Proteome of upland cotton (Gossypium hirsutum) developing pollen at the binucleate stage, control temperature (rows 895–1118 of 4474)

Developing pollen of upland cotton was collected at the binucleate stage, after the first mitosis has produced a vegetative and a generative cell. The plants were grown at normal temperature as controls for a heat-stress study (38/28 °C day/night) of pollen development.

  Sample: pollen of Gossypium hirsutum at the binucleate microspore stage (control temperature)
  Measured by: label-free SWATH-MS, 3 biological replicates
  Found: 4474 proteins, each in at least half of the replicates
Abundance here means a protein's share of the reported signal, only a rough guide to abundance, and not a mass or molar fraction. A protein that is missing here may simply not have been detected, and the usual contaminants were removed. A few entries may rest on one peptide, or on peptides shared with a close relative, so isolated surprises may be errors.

rank	id	description	amount (ppm)
895	LOC107908751	S-adenosylmethionine synthase	150
896	LOC107937302	5-methyltetrahydropteroyltriglutamate--homocysteine S-methyltransferase	150
897	CAD1	Cinnamyl alcohol dehydrogenase	150
898	A0A1U8KBU4		150
899	LOC107889272	60S ribosomal protein L7-4-like	150
900	LOC107945922	Germin-like protein	150
901	LOC107931438	Universal stress protein A-like protein	150
902	LOC107929851	17.1 kDa class II heat shock protein	150
903	LOC107947100	6-phosphogluconate dehydrogenase, decarboxylating	150
904	A0A1U8NFI0		150
905	LOC107924124	Elongation factor G, chloroplastic	150
906	LOC107898021	DNA polymerase alpha subunit B	150
907	LOC107922065	Uncharacterized protein	150
908	LOC107957296	Cytochrome P450 704C1 isoform X2	150
909	A0A1U8N2C7		150
910	LOC107933206	UDP-glucuronate decarboxylase	150
911	LOC107913812	ATP phosphoribosyltransferase	150
912	LOC107943271	40S ribosomal protein S17	150
913	LOC107917934	argininosuccinate lyase	150
914	A0A1U8JNZ1		150
915	LOC107924246	Protein disulfide-isomerase	150
916	LOC107934172	Deaminated glutathione amidase, chloroplastic/cytosolic	150
917	LOC107913284	Mitochondrial outer membrane protein porin 2	150
918	LOC107949839	Delta-1-pyrroline-5-carboxylate dehydrogenase 12A1, mitochondrial	150
919	LOC107954708	Lipase	150
920	LOC107905263	glutathione transferase	150
921	LOC107922015	Alpha-glucan water dikinase, chloroplastic	150
922	LOC107958158	MFP1 attachment factor 1	150
923	A0A1U8JFJ2		150
924	LOC107897777	Glutathione S-transferase DHAR2	150
925	LOC107891860	protein-synthesizing GTPase	150
926	LOC107939206	Uncharacterized protein isoform X2	150
927	LOC107906541	Heat shock cognate 70 kDa protein 2	150
928	LOC107945977	Zeta-carotene desaturase	150
929	LOC107959878	2-oxoglutarate dehydrogenase, mitochondrial	150
930	LOC107909031	Porphobilinogen deaminase, chloroplastic	150
931	LOC107926276	Polyadenylate-binding protein RBP45C	150
932	LOC107928405	SKP1-like protein	150
933	LOC107911032	GDP-mannose 4,6-dehydratase	150
934	LOC107898656	60S ribosomal protein L27a-3	150
935	A0A1U8IKN9		150
936	LOC107962309	Elongation factor 2	150
937	A0A1U8LIZ9		150
938	LOC107904452	superoxide dismutase	150
939	LOC107906203	Protein argonaute 4	150
940	LOC107928387	Olee1-like protein	150
941	LOC107924544	Ribosome-recycling factor, chloroplastic	150
942	LOC107945041	Translocase of chloroplast 120, chloroplastic	140
943	LOC107901547	Esterase YitV	140
944	LOC107927290	Translationally-controlled tumor protein homolog	140
945	LMWHSP6	17.6 kDa class I heat shock protein 2-like	140
946	LOC107904383	Prefoldin subunit 1	140
947	LOC107938355	Mitochondrial dicarboxylate/tricarboxylate transporter DTC	140
948	LOC107949806	Small ribosomal subunit protein uS5	140
949	LOC107946561	beta-aspartyl-peptidase	140
950	LOC107909182	Small nuclear ribonucleoprotein E	140
951	A0A1U8JJN3		140
952	A0A1U8M1Q9		140
953	LOC107929341	Heat shock 22 kDa protein, mitochondrial	140
954	LOC107962490	Ubiquitin-fold modifier 1	140
955	LOC107897752	Glutathione reductase	140
956	LOC107938468	26S proteasome non-ATPase regulatory subunit 2 homolog	140
957	LOC107903690	Pyruvate dehydrogenase E1 component subunit alpha	140
958	LOC107947202	Cytochrome b5-like isoform X1	140
959	LOC107942407	Protein C2-DOMAIN ABA-RELATED 4	140
960	D2D337	Alpha-1,4 glucan phosphorylase	140
961	LOC107912624	protein disulfide-isomerase	140
962	LOC107958825	Eukaryotic translation initiation factor 3 subunit K	140
963	LOC107942329	L-aspartate oxidase	140
964	LOC107946505	Anther-specific protein LAT52	140
965	LOC107914344	60S ribosomal protein L26-1	140
966	LOC107922865	Alpha-soluble NSF attachment protein 2	140
967	LOC107897277	Signal recognition particle 54 kDa protein	140
968	LOC107945525	PLAT domain-containing protein 3 isoform X1	140
969	LOC107927982	L-ascorbate peroxidase	140
970	LOC107939671	isoleucine--tRNA ligase	140
971	LOC107938693	UTP-monosaccharide-1-phosphate uridylyltransferase	140
972	A0A1U8NFU0		140
973	LOC107896593	ATP citrate synthase	140
974	LOC107906191	L-ascorbate peroxidase	140
975	LOC107915089	Major pollen allergen Bet v 1-A	140
976	LOC107914459	Probable carboxylesterase 18	140
977	LOC107954560	Uncharacterized protein	140
978	LOC107910595	Pectinesterase	140
979	LOC107924606	Glyceraldehyde-3-phosphate dehydrogenase	140
980	LOC107906197	60S ribosomal protein L30	140
981	LOC107924335	Imidazole glycerol phosphate synthase hisHF	140
982	A0A1U8LWE1		140
983	A0A1U8NYH8		140
984	LOC107891787	Epoxide hydrolase A	140
985	LOC107953551	28 kDa ribonucleoprotein, chloroplastic	140
986	LOC107946968	ATP-dependent Clp protease proteolytic subunit	140
987	LOC107943288	RNA helicase	140
988	LOC107892242	Ras-related protein RABB1b	140
989	LOC107886182	Ribonuclease	140
990	A0A1U8JBY0		140
991	LOC107903864	Glycine-rich protein	140
992	LOC107908997	Pyruvate kinase	130
993	LOC107920211	Uncharacterized protein isoform X1	130
994	LOC107935997	V-type proton ATPase subunit E-like	130
995	A0A1U8IQP3		130
996	LOC107889153	60S ribosomal protein L7-4	130
997	LOC107931188	ER membrane protein complex subunit 8/9 homolog	130
998	LOC107946222	Uncharacterized protein At4g28440	130
999	LOC107954997	Subtilisin-like protease SBT5.3	130
1000	LOC107962858	Translation machinery-associated protein 22	130
1001	LOC107947063	monodehydroascorbate reductase (NADH)	130
1002	LOC107910685	1,4-alpha-glucan branching enzyme	130
1003	LOC107957456	60S ribosomal protein L10	130
1004	LOC107949751	phosphopyruvate hydratase	130
1005	LOC107943081	phenylalanine--tRNA ligase	130
1006	LOC107888858	Sulfite oxidase	130
1007	LOC107935259	phosphoenolpyruvate carboxykinase (ATP)	130
1008	A0A1U8P2E6		130
1009	LOC107934145	Cyclase-like protein 2	130
1010	LOC107958770	threonine synthase	130
1011	LOC107892351	Aldose 1-epimerase	130
1012	LOC107914737	Glycine-rich RNA-binding protein 2, mitochondrial	130
1013	LOC107940022	Protein CDI	130
1014	LOC107954628	Succinate--CoA ligase [ADP-forming] subunit beta, mitochondrial	130
1015	LOC107954629	Succinate--CoA ligase [ADP-forming] subunit beta, mitochondrial	130
1016	ALDH	Mitochondrial aldehyde dehydrogenase	130
1017	LOC107940419	5-methyltetrahydropteroyltriglutamate--homocysteine S-methyltransferase	130
1018	LOC107918537	40S ribosomal protein S24	130
1019	LOC107899147	Cysteine synthase	130
1020	LOC107950584	Protein BOLA2-like	130
1021	LOC107932862	oligopeptidase A	130
1022	LOC107914426	1,3-beta-glucan synthase	130
1023	LOC107931504	Dihydrolipoamide acetyltransferase component of pyruvate dehydrogenase complex	130
1024	LOC107962579	Purple acid phosphatase	130
1025	LOC107940684	Serpin-ZX	130
1026	LOC107910542	Peptidyl-prolyl cis-trans isomerase	130
1027	A0A1U8I191		130
1028	GSK1	SKP1-like protein	130
1029	LOC107900511	Aspartate aminotransferase	130
1030	A0A1U8N8U3		130
1031	LOC107954730	Glucose-1-phosphate adenylyltransferase	130
1032	LOC107897761	Stem-specific protein TSJT1	130
1033	LOC107887195	Glutathione reductase	130
1034	LOC107940252	V-type proton ATPase subunit H	130
1035	LOC107909030	Nicotinamidase 2	130
1036	LOC107913432	Gamma carbonic anhydrase-like 1, mitochondrial	130
1037	LOC107893894	Uncharacterized protein isoform X1	130
1038	A0A1U8LI54		130
1039	LOC107912719	Ultraviolet-B receptor UVR8	130
1040	LOC107900528	Clathrin heavy chain	130
1041	A0A1U8MSU2		130
1042	LOC107927784	dihydroxy-acid dehydratase	130
1043	LOC107947536	inorganic diphosphatase	130
1044	AHAS	Acetolactate synthase	130
1045	LOC107919778	Elongation factor 2	130
1046	LOC107918283	Uncharacterized protein LOC107918283	130
1047	LOC107947184	Nascent polypeptide-associated complex subunit alpha-like protein 2	130
1048	pldd	Phospholipase D	130
1049	LOC107924119	DJ-1 protein homolog E-like	130
1050	A0A1U8LTS8		130
1051	LOC107887050	phosphopyruvate hydratase	130
1052	LOC107915172	dolichyl-diphosphooligosaccharide--protein glycotransferase	130
1053	LOC107893932	Mitochondrial proton/calcium exchanger protein	130
1054	A0A1U8LPN2		130
1055	LOC107894192	Dolichyl-diphosphooligosaccharide--protein glycosyltransferase 48 kDa subunit	130
1056	A0A1U8M1B7		130
1057	LOC107931601	hydroxyacylglutathione hydrolase	130
1058	LOC107962973	Glutathione peroxidase	130
1059	LOC107924555	protein disulfide-isomerase	120
1060	TCTP1	Translationally controlled tumor protein	120
1061	A0A1U8N052		120
1062	LOC107959328	Selenoprotein O	120
1063	LOC107910300	Dolichyl-diphosphooligosaccharide--protein glycosyltransferase subunit 1	120
1064	A0A1U8I1Z3		120
1065	LOC107950511	Malate dehydrogenase	120
1066	A0A1U8MY55		120
1067	LOC107888744	Tubulin beta chain	120
1068	LOC107899167	Flowering locus K homology domain isoform X2	120
1069	LOC107943632	Mitochondrial import inner membrane translocase subunit	120
1070	LOC107936253	Glycolipid transfer protein 1	120
1071	A0A1U8JDF8		120
1072	LOC107957651	Lactoylglutathione lyase	120
1073	A0A1U8HTI2		120
1074	LOC107892865	NADPH-dependent aldo-keto reductase, chloroplastic	120
1075	A0A1U8KF22		120
1076	LOC107922988	Pectin acetylesterase	120
1077	LOC107886901	Alanine--tRNA ligase	120
1078	LOC107908998	Alpha-galactosidase	120
1079	LOC107903821	Eukaryotic translation initiation factor 3 subunit H	120
1080	LOC107954034	Fimbrin-5	120
1081	LOC107901047	Ubiquinone biosynthesis protein	120
1082	LOC107908889	Probable cysteine protease RD21B	120
1083	LOC107904438	Uroporphyrinogen decarboxylase	120
1084	LOC107943055	Haloacid dehalogenase-like hydrolase domain-containing protein Sgpp isoform X2	120
1085	A0A1U8LM80		120
1086	A0A1U8INB3		120
1087	LOC107891513	Tryptophan--tRNA ligase, cytoplasmic	120
1088	LOC107950454	Chaperone protein dnaJ A6, chloroplastic	120
1089	LOC107933484	Conserved oligomeric Golgi complex subunit 7	120
1090	LOC107916671	Germin-like protein	120
1091	atpA	ATP synthase subunit alpha, chloroplastic	120
1092	LOC107927817	Adenylyl cyclase-associated protein	120
1093	LOC107928605	Eukaryotic translation initiation factor 3 subunit B	120
1094	A0A1U8IPQ9		120
1095	LOC107929398	GTP-binding protein YPTM2	120
1096	LOC107952773	Mesoderm development candidate 2	120
1097	LOC107938788	Histone H2A	120
1098	LOC107886024	Universal stress protein PHOS34	120
1099	LOC107951589	Dihydrolipoyl dehydrogenase	120
1100	LOC107886513	Glyceraldehyde-3-phosphate dehydrogenase	120
1101	A0A1U8MBL0		120
1102	LOC107899272	UDP-glucuronate decarboxylase	120
1103	LOC107935464	60S ribosomal protein L35a-1	120
1104	LOC107887098	ATP synthase subunit gamma, mitochondrial	120
1105	I1T4T6	Sucrose synthase	120
1106	LOC107889047	Acetylornithine aminotransferase, mitochondrial	120
1107	LOC107898536	Ubiquitin domain-containing protein DSK2a isoform X1	120
1108	LOC107937574	Plastocyanin	120
1109	LOC107886475	ATP citrate synthase	120
1110	LOC107957810	Glucose-6-phosphate isomerase	120
1111	LOC107896087	Anther-specific protein LAT52	120
1112	LOC107926532	Glucose-6-phosphate 1-dehydrogenase	120
1113	LOC107949661	Co-chaperone protein p23	120
1114	LOC107889330	Small ribosomal subunit protein uS5	120
1115	LOC107943904	Small ubiquitin-related modifier	120
1116	A0A1U8KVP1		120
1117	LOC107920144	RNA helicase	120
1118	LOC107920707	Acyl carrier protein	110